Title: Chlamydomonas reinhardtii Protein kinase domain-containing protein (CHLRE_03g158500v5)

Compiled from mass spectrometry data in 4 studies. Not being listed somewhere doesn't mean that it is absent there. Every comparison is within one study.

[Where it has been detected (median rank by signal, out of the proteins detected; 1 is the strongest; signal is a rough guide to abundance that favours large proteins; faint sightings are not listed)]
- cultured cells | rank 2900 of 7100 (3 studies, 2800 to 4500)

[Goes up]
- very low CO2 (24 h) vs high CO2, in wild type — Chlamydomonas reinhardtii CC-4349 cells grown photoautotrophically — 1.7x (n=6)
- very low CO2 (24 h) vs high CO2, in CP12 deletion mutant — Chlamydomonas reinhardtii CC-4349 cells grown photoautotrophically — 1.9x (n=6)